# Zinc finger C2HC domain-containing protein 1A (ZC2HC1A), Bos taurus

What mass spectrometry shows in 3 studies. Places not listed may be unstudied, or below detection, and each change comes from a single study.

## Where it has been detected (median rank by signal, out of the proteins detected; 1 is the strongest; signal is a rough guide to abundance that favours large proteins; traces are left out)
• 4-6 cell embryo | rank 840 of 1600 (1 study)
• kidney | rank 3000 of 5200 (1 study)
• arcuate nucleus | rank 2900 of 4300 (1 study)